**Klhl7, Kelch-like protein 7 in Mus musculus**

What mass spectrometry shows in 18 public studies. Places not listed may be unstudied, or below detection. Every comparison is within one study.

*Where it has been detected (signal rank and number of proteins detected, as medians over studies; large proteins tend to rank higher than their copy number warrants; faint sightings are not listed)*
• mIMCD-3 cells: #800 of 4700 (1 study)
• primary neurons: #2500 of 9200 (1 study)
• MIN6 cells: #2700 of 8300 (1 study)
• MutuDC cells: #2900 of 6400 (1 study)
• embryonic fibroblasts: #3900 of 9000 (1 study)
• cortical neurons: #3100 of 4900 (1 study)
• Th17 cells: #3700 of 6000 (1 study)
• IMG microglial cells: #4400 of 7300 (1 study)
• B cells: #4900 of 7500 (1 study)
• embryonic stem cells: #5000 of 7200 (3 studies, 4200 to 5200)
• blood progenitor cells: #5600 of 8300 (1 study)

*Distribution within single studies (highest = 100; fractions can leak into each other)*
• fractions of neural stem cells: nucleus 100, cytosol 28, whole 21

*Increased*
• CYLD-deficient vs wild-type, day 3 of reprogramming — mouse embryonic fibroblasts and early iPSC colonies during reprogramming with Yamanaka factors — 1.6x (n=3)
• CYLD-deficient vs wild-type, day 4 of reprogramming — mouse embryonic fibroblasts and early iPSC colonies during reprogramming with Yamanaka factors — 1.6x (n=3)
• Ndufs4 knockout vs non-targeting control — allograft tumors of mouse melanoma cells grown in C57BL/6 mice — 1.5x (n=4)
• zygotene vs leptotene spermatocytes — sorted male germ cells from mouse testis — 1.5x (n=3)
• early pachytene vs zygotene spermatocytes — sorted male germ cells from mouse testis — 1.8x (n=3)

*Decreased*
• 2i + LIF medium vs serum + LIF medium — 46C mouse embryonic stem cells — 2.6x (n=2)

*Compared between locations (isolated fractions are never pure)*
• nucleus vs whole cell input — mouse neural stem cells — 4.7x higher (n=4)
• nucleus vs cytosol — mouse neural stem cells — 3.5x higher (n=4)